# Serum extracellular vesicle proteome of mice 24 h after tibia surgery compared with saline controls

Adult male C57BL/6 mice underwent orthopedic surgery on the tibia, a model used to study how peripheral tissue injury affects the brain. Controls received saline injections, and the operated mice received daily analgesia. Extracellular vesicles were isolated from serum collected by heart puncture 24 h after surgery, using a commercial precipitation and column kit, and their proteins were compared by isobaric-tag mass spectrometry.

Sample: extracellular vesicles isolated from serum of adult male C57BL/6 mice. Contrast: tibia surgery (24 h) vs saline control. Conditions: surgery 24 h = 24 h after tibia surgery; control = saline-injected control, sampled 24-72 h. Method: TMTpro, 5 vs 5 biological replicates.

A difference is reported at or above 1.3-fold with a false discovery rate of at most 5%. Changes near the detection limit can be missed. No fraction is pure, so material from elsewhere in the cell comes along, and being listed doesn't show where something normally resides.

Of 230 proteins compared, 6 were higher and none lower in “surgery 24 h” than in “control”.

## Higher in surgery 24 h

| gene | protein id | fold change | same direction in |
| --- | --- | --- | --- |
| Saa1 | P05366 | 3.8-fold | 5/5 |
| Saa2 | P05367 | 2.7-fold | 5/5 |
| Apcs | P12246 | 2.2-fold | 5/5 |
| Myh4 | Q5SX39 | 2.1-fold | 5/5 |
| Serpina3n | Q91WP6 | 1.9-fold | 5/5 |
| Itih4 | A6X935 | 1.8-fold | 5/5 |

The rises are mostly acute-phase reactants made by the liver during systemic inflammation: serum amyloid A-1 and A-2, serum amyloid P-component, Serpina3n and inter-alpha-trypsin inhibitor heavy chain 4. Myosin-4, a fast skeletal muscle myosin, fits damage to the muscle around the operated bone. Precipitation-based vesicle preparations carry abundant serum proteins along with them, so some of these changes may reflect co-isolated plasma proteins and not vesicle cargo.